SAUSA300_1509, Peptidase, rhomboid family, Staphylococcus aureus [A0A0H2XHE1]

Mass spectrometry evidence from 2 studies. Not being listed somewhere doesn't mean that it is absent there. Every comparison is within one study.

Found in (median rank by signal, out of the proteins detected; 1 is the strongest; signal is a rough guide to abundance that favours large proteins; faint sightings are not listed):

* cultured cells — #830 of 1900 (2 studies, 520 to 1100)

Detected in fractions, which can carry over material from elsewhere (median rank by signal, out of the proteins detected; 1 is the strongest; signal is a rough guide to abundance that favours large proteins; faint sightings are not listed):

* cultured cells, culture medium — #390 of 1400 (1 study)

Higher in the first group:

* secreted proteins from Staphylococcus aureus USA300 LAC cultures grown in TSB | 6 h vs 3 h of growth | 1.9× (n=4)

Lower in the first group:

* Staphylococcus aureus USA300 Lac (JE2) cells | 6 µM L15 (5 h) vs DMSO | 1.5× (n=4)

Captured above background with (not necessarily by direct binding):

* Staphylococcus aureus USA300 Lac (JE2) cells, UV-irradiated, biotin-clicked and streptavidin-enriched | 3 µM L15 probe vs DMSO | 2.3× (n=4)
* Staphylococcus aureus USA300 Lac (JE2) cells, UV-irradiated, biotin-clicked and streptavidin-enriched | 6 µM L15 probe vs DMSO | 3.2× (n=4)